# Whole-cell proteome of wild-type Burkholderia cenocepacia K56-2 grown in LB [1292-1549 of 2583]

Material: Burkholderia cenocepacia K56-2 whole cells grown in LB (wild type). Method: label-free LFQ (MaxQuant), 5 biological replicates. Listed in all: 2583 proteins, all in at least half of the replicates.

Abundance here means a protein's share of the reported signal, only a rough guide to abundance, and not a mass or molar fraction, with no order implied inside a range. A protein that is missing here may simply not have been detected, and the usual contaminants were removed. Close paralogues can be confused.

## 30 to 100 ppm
acpD (FMN dependent NADH:quinone oxidoreductase); adh (2,3-butanediol dehydrogenase); BCAL0023 (Branched-chain amino acid ABC transporter ATP-binding protein); BCAL0052 (Oxidoreductase); BCAL0110 (Aminotransferase); BCAL0123 (Glycosyltransferase); BCAL0156 (AnsC family regulatory protein); BCAL0164 (Cytochrome c-551); BCAL0179 (Uncharacterized protein); BCAL0181 (HIT domain-containing protein); BCAL0217 (Exported GDSL-like lipase/acylhydrolase); BCAL0339 (Type VI secretion system protein TssJ); BCAL0353 (Membrane protein); BCAL0360 (DUF1508 domain-containing protein); BCAL0362 (Methyltransferase domain-containing protein); BCAL0403 (peptidoglycan lytic exotransglycosylase); BCAL0436 (Glyoxalase/bleomycin resistance protein/dioxygenase superfamily protein); BCAL0444 (GntR family regulatory protein); BCAL0470 (Exported protein); BCAL0630 (YbaK/aminoacyl-tRNA synthetase-associated domain-containing protein); BCAL0632 (Dehydrogenase); BCAL0673 (Metallo-beta-lactamase superfamily protein); BCAL0687 (Enoyl-CoA hydratase/isomerase family protein).
BCAL0789 (DUF4440 domain-containing protein); BCAL0803 (Outer-membrane lipoprotein LolB); BCAL0858 (Exported protein); BCAL0878 (Putative regulatory protein FmdB zinc ribbon domain-containing protein); BCAL0887 (Enoyl-CoA hydratase/isomerase family protein); BCAL0889 (NAD-dependent aldehyde dehydrogenase associated with FdhD); BCAL0890 (Thioesterase superfamily protein); BCAL0902 (D,D-heptose 1,7-bisphosphate phosphatase); BCAL0931 (Ferritin); BCAL0966 (SnoaL-like domain-containing protein); BCAL0973 (LUD domain-containing protein); BCAL0986 (Serine peptidase, family S49); BCAL0989 (Large ribosomal RNA subunit accumulation protein YceD); BCAL1040 (Glycosyl transferases group 1 protein); BCAL1211 (Flavin reductase like domain-containing protein); BCAL1233 (Heat shock Hsp20-related protein); BCAL1240 (Malonate decarboxylase alpha-subunit); BCAL1242 (Malonate decarboxylase beta-subunit); BCAL1281 (L-ornithine N(alpha)-acyltransferase); BCAL1286 (DUF2288 domain-containing protein); BCAL1287 (Acetyl-CoA synthetase); BCAL1288 (Family M23 peptidase); BCAL1297 (Uncharacterized protein).
BCAL1399 (OsmC-like protein); BCAL1415 (Lipid metabolism-related protein); BCAL1430 (Carbohydrate kinase); BCAL1441 (SirA-like protein); BCAL1466 (Major Facilitator Superfamily protein); BCAL1494 (Monooxygenase); BCAL1498 (Uncharacterized protein); BCAL1520 (Lipoprotein); BCAL1528 (Flp type pilus assembly protein); BCAL1536 (Sigma-54 related transcriptional regulatory protein); BCAL1537 (Exported protein); BCAL1550 (Sugar ABC transporter ATP-binding protein); BCAL1648 (Stress-related protein); BCAL1659 (Ribose transport system, permease protein); BCAL1711 (Cobaltochelatase subunit CobN); BCAL1799 (PGDYG protein); BCAL1802 (LacI family regulatory protein); BCAL1819 (Uncharacterized protein); BCAL1833 (Exported protein); BCAL1855 (Fructokinase-like protein); BCAL1865 (Pseudouridine synthase); BCAL1896 (Transferase); BCAL1932 (Undecaprenyl-phosphate 4-deoxy-4-formamido-l-arabinose transferase).
BCAL1933 (L-arabinose formyltransferase); BCAL1962 (Deoxyribonuclease); BCAL1967 (NRDE family protein); BCAL1999 (MarR family regulatory protein); BCAL2000 (2-dehydropantoate 2-reductase); BCAL2019 (Phenylserine dehydratase); BCAL2027 (Dodecin domain-containing protein); BCAL2040 (Polysaccharide deacetylase); BCAL2094 (Dual-specificity RNA pseudouridine synthase RluF); BCAL2127 (Patatin-like phospholipase); BCAL2129 (ABC transporter ATP-binding protein); BCAL2175 (Gamma carbonic anhydrase family protein); BCAL2293 (Biopolymer transport protein); BCAL2294 (LysR family regulatory protein); BCAL2296 (DUF1857 family protein); BCAL2351 (Lipoprotein); BCAL2401 (Exported protein); BCAL2413 (Exported protein); BCAL2419 (Trehalase); BCAL2423 (TetR family regulatory protein); BCAL2615 (Exported outer membrane porin protein); BCAL2624 (Aromatic hydrocarbon catabolic dehydrogenase); BCAL2647 (Membrane protein).
BCAL2664 (ABC transporter ATP-binding protein); BCAL2668 (EVE domain-containing protein); BCAL2703 (DUF2278 family protein); BCAL2738 (Exported protein); BCAL2766 (PhnO); BCAL2779 (Pirin-like protein); BCAL2786 (Methanethiol oxidase); BCAL2800 (Transcriptional regulator); BCAL2938 (Cell division ATP-binding protein FtsE); BCAL2940 (Histone deacetylase-family protein); BCAL2953 (prephenate dehydrogenase); BCAL2992 (Lipoprotein); BCAL3004 (Chorismate mutase); BCAL3015 (dITP/XTP pyrophosphatase); BCAL3081 (Uncharacterized protein); BCAL3145 (hydroxymethylpyrimidine kinase); BCAL3195 (DUF3318 domain-containing protein); BCAL3205a (Phage-related regulator); BCAL3280 (Carbon-nitrogen hydrolase protein); BCAL3352 (Family C44 non-peptidase homologue); BCAL3391 (Glyoxalase/bleomycin resistance protein/dioxygenase superfamily protein); BCAL3407 (Aldolase); BCAL3475 (Molybdopterin-containing oxidoreductase).
BCAL3493 (Type III restriction system endonuclease); BCAM0001 (Sigma factor); BCAM0003 (Partition protein ParA); BCAM0015 (Nuclear transport factor 2 family protein); BCAM0021 (Patatin-like phospholipase); BCAM0165 (Phosphatase); BCAM0292 (Universal stress protein); BCAM0298 (Phosphate acetyl/butyryl transferase); BCAM0319 (Universal stress protein); BCAM0381 (Two-component regulatory system, response regulator protein); BCAM0506 (LuxR/PAS superfamily regulatory protein); BCAM0508 (Periplasmic binding protein); BCAM0580 (Cyclic-di-GMP signaling protein); BCAM0812 (Aromatic hydrocarbons catabolism-related dioxygenase); BCAM0813 (Aromatic hydrocarbons catabolism-related reductase); BCAM0821 (Methyl-accepting chemotaxis protein); BCAM0846 (YCII-related domain-containing protein); BCAM0848 (Glyoxalase/bleomycin resistance protein/dioxygenase superfamily protein); BCAM0884 (histidine kinase); BCAM0908 (Iron-sulfur protein); BCAM1109 (Alcohol dehydrogenase); BCAM1139 (MarR family regulatory protein); BCAM1151 (methylmalonate-semialdehyde dehydrogenase (CoA acylating)).
BCAM1203 (Enoyl-CoA hydratase domain-containing protein 3, mitochondrial); BCAM1294 (Glutathione transport system permease protein GsiC); BCAM1363 (DUF3564 family protein); BCAM1384 (Sulfur-carrier protein); BCAM1395 (Sulfurtransferase); BCAM1426 (Potassium channel protein); BCAM1461 (3-keto-5-aminohexanoate cleavage protein); BCAM1481 (UDP-glucose 4-epimerase); BCAM1487 (ABC transporter, substrate-binding protein); BCAM1496 (DUF985 domain-containing protein); BCAM1514 (Outer membrane protein); BCAM1652 (Lipoprotein); BCAM1692 (Fumarylpyruvate hydrolase); BCAM1710 (Enoyl-CoA hydratase/isomerase); BCAM1754 (Mechanosensitive ion channel); BCAM1824 (Glyoxalase); BCAM1826 (N-hydroxyarylamine O-acetyltransferase); BCAM1828 (Amidase); BCAM1856 (IclR family regulatory protein); BCAM1869 (DUF4902 domain-containing protein); BCAM2069 (Winged helix-turn-helix domain-containing protein); BCAM2197 (AraC family regulatory protein); BCAM2204 (Uncharacterized protein).
BCAM2213 (Activator of Hsp90 ATPase homologue 1/2-like C-terminal domain-containing protein); BCAM2285 (Fumarylacetoacetate (FAA) hydrolase family protein); BCAM2308 (Leucyl aminopeptidase); BCAM2471 (TetR family regulatory protein); BCAM2486 (Membrane protein); BCAM2569 (IclR family regulatory protein); BCAM2589 (IclR family regulatory protein); BCAM2595 (Carboxymuconolactone dehydrogenase family protein); BCAM2662 (IclR family regulatory protein); BCAM2683 (P-type Cu(2+) transporter); BCAM2721 (Uncharacterized protein); BCAM2735 (NAD dependent epimerase/dehydratase family protein); BCAM2833 (Squalene/phytoene synthase); BCAS0058 (D-2-hydroxyglutarate dehydrogenase); BCAS0063 (Nitroreductase); BCAS0093 (Fic family protein); BCAS0159 (Dehydrogenase); BCAS0410 (Methyltransferase FkbM domain-containing protein); BCAS0632 (histidine kinase); BCAS0646A (DNA-binding protein); BCAS0747 (YhaN AAA domain-containing protein); BceJ2315_15790 (UPF0303 protein BceJ2315_15790); BceJ2315_26980 (UPF0434 protein BceJ2315_26980).
BceJ2315_30860 (Putative pre-16S rRNA nuclease); bcsB (Cyclic di-GMP-binding protein); betA (Oxygen-dependent choline dehydrogenase); cheW (Chemotaxis protein CheW); cobO (Corrinoid adenosyltransferase); codA (Cytosine deaminase); dapF (Diaminopimelate epimerase); deoA (Thymidine phosphorylase); deoC (Deoxyribose-phosphate aldolase); dnaG (DNA primase); EPZ85603.1; EPZ91950.1; fdsB (NAD-dependent formate dehydrogenase beta subunit); fliL (Flagellar protein FliL); glcE (Glycolate oxidase subunit GlcE); glpD (Glycerol-3-phosphate dehydrogenase); glpR (DeoR family glycerol-3-phosphate regulon repressor); gspD (Type II secretion system protein D); guaD (Guanine deaminase); gudD (Glucarate dehydratase); hemF (Oxygen-dependent coproporphyrinogen-III oxidase); hemH (Ferrochelatase); hisI (Phosphoribosyl-AMP cyclohydrolase).
hrcA (Heat-inducible transcription repressor HrcA); ihfA (Integration host factor subunit alpha); ihfB (Integration host factor subunit beta); kdsB (3-deoxy-manno-octulosonate cytidylyltransferase); kdsC (3-deoxy-D-manno-octulosonate 8-phosphate phosphatase KdsC); kynA (Tryptophan 2,3-dioxygenase); kynB (Kynurenine formamidase); lexA (LexA repressor); lolD (Lipoprotein-releasing system ATP-binding protein LolD); lpxC (UDP-3-O-acyl-N-acetylglucosamine deacetylase); lysA (Diaminopimelate decarboxylase); metE (5-methyltetrahydropteroyltriglutamate--homocysteine methyltransferase); mnmE (tRNA modification GTPase MnmE); mog (Molybdopterin adenylyltransferase); mraZ (Transcriptional regulator MraZ); msrP (Protein-methionine-sulfoxide reductase catalytic subunit MsrP); murB (UDP-N-acetylenolpyruvoylglucosamine reductase); nadA (Quinolinate synthase); nadB (L-aspartate oxidase); nuoL (NADH-ubiquinone oxidoreductase I chain L); panD (Aspartate 1-decarboxylase); pBCA090 (Integrase); pdxA (4-hydroxythreonine-4-phosphate dehydrogenase).
pdxY (Pyridoxal kinase PdxY); petB (Cytochrome b); plcN (phospholipase C); plsX1 (Phosphate acyltransferase); pntB (NAD(P) transhydrogenase subunit beta); prmB (Ribosomal protein uL3 glutamine methyltransferase); prpD (2-methylcitrate dehydratase); recC (RecBCD enzyme subunit RecC); recG (ATP-dependent DNA helicase RecG); recQ (DNA helicase RecQ); rhlE (DEAD-box ATP-dependent RNA helicase RhpA); rlmE (Ribosomal RNA large subunit methyltransferase E); rlmJ (Ribosomal RNA large subunit methyltransferase J); rlmN (Dual-specificity RNA methyltransferase RlmN); rnc1 (Ribonuclease 3); rpoN (RNA polymerase sigma-54 factor); sbp (Sulfate-binding protein); speG (Spermidine N(1)-acetyltransferase); srpH (serine O-acetyltransferase); tmk (Thymidylate kinase); tolA (Possible TolA-related transport transmembrane protein); tolR (TolR-related protein); trmB (tRNA (guanine-N(7)-)-methyltransferase).
ubiD (3-octaprenyl-4-hydroxybenzoate carboxy-lyase); ung (Uracil-DNA glycosylase); xsc (Sulfoacetaldehyde acetyltransferase); ycgR (Flagellar brake protein YcgR); ydiU (Protein nucleotidyltransferase YdiU).